**Mus musculus Paqr7 – Membrane progestin receptor alpha**

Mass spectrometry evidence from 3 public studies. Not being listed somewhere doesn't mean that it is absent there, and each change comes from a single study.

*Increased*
high-fat diet vs low-fat diet, in liver of mice: 1.9× (n=5)
high-fat diet vs control diet, in visceral white adipose tissue of adult male C57BL/6 mice: 2.2× (n=6)
high-fat diet in low responders vs control diet, in visceral white adipose tissue of adult male C57BL/6 mice: 2.2× (n=6)

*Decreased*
C26 tumour-bearing cachexia vs PBS control, both vehicle-treated, in liver of adult male CD2F1 mice: 2.1× (n=4)